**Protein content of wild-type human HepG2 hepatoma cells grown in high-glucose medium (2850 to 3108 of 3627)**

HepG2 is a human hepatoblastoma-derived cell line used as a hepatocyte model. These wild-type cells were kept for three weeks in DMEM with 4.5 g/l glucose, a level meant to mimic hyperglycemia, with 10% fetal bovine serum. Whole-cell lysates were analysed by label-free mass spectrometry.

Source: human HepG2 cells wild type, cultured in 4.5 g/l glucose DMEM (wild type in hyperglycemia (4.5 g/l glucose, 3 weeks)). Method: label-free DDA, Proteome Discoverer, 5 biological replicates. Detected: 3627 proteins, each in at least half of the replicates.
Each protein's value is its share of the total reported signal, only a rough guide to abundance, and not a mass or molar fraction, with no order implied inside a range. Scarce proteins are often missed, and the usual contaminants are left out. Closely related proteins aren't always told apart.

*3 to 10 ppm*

- AAR2
- ABCB10
- ABCB6
- ABCB7
- ABCF3
- ABRAXAS2
- ACP2
- AGPAT1
- AKR1D1
- AMPD2
- ANKHD1
- AP1G1
- AP1S1
- ARSA
- B4GALT1
- B4GAT1
- BANF1
- BAZ1B
- BDH2
- BID
- BLMH
- BST2
- BZW2
- CA5A
- CAPNS1
- CASP3
- CASP7
- CBLL1
- CCDC12
- CCDC22
- CCNT1
- CD276
- CDH1
- CDK5
- CENPB
- CEP43
- CHLSN
- CIAO2B
- CLIP1
- CNOT11
- CNOT2
- COG6
- COG8
- COPS3
- CSK
- CTR9
- CUL1
- CUL3
- CYRIB
- DDB2
- DDX10
- DDX19B
- DDX55
- DHRS7B
- DHX8
- DNAJC13
- DOCK7
- DPP9
- ECE1
- EGFR
- EIF1B
- ELF1
- (Bos taurus) similar to Complement C4-A precursor (ENSEMBL:ENSBTAP00000007350)
- (Bos taurus) similar to C4b-binding protein alpha chain (ENSEMBL:ENSBTAP00000034412)
- EPB41L5
- EPHB4
- EPS15
- ERLEC1
- EXOC5
- EXOSC8
- FER
- FNBP4
- FNDC3A
- FOXP1
- FUCA2
- FXR2
- GAMT
- GCHFR
- GFUS
- GGPS1
- GIPC1
- GLYCTK
- GMFB
- GOLT1B
- GPATCH4
- GPATCH8
- GSE1
- GTF2B
- GTF2H4
- H2AC21
- HCCS
- HEXIM1
- HIP1R
- HNF1A
- HOOK1
- HSPA12A
- IMPA2
- INF2
- INTS7
- IRF2BPL
- ITGA1
- JAG1
- KIF13B
- KPNA1
- L2HGDH
- LACTB
- LDHD
- LGMN
- LLGL1
- LLPH
- LPGAT1
- LRRC40
- LSG1
- LYRM7
- LZIC
- MAIP1
- MAN1B1
- MAN2B1
- MAP1LC3B
- MAP2K3
- MCAM
- MDP1
- MEAK7
- MED1
- MED17
- MED20
- METTL1
- MGMT
- MPG
- MPI
- MPV17L
- MRI1
- MRPL34
- MRPS17
- MRPS24
- MRRF
- MRS2
- MTA2
- MTFP1
- MYEF2
- NAGLU
- NCAPD2
- NCBP1
- NDRG2
- NDUFA11
- NHSL1
- NIP7
- NKTR
- NLE1
- NT5C2
- NUP58
- ODR4
- OSBPL8
- OXSR1
- PAAF1
- PALS2
- PEF1
- PGPEP1
- PHF10
- PHF3
- PIGS
- PIH1D1
- PML
- PMVK
- POGLUT3
- POLG
- POP7
- PPM1A
- PPP3CA
- PPP6R2
- PPWD1
- PRKAA1
- PRPS1
- PRPS2
- PSAP
- PSMG1
- PTPRK
- PURB
- PUS10
- PXN
- RAB13
- RAB32
- RAMAC
- RANBP9
- RAP1A
- RBM4B
- RBM5
- RFC1
- RHOC
- RNF13
- RTN4IP1
- RWDD1
- S100A13
- SAMD1
- SCAF1
- SCAF4
- SEPHS2
- SETD1A
- SHMT1
- SLC26A6
- SLC27A2
- SLC2A3
- SLC4A1AP
- SMAD5
- SMARCA2
- SMG1
- SOAT2
- SORBS3
- SOX9
- SRXN1
- STRN4
- STUB1
- STX10
- STX12
- SULT1C2
- SYNE2
- TACC1
- TAF4
- TAF6
- TAOK3
- TAX1BP3
- TBCD
- TBCE
- TEX10
- TFCP2
- TGFBI
- THYN1
- TIMM17B
- TIMM23
- TMEM59
- TMUB1
- TNFRSF10B
- TP53I3
- TP53RK
- TPX2
- TRIM27
- TRIM33
- TRIM56
- TRIP11
- TRMT6
- TSG101
- UAP1
- UBL4A
- UBL7
- UBXN1
- UCK2
- UFM1
- USP11
- UXS1
- WASL
- WIPF2
- WWP2
- XPNPEP1
- XPOT
- XXYLT1
- YIPF3
- YKT6
- ZNF318
- ZNF346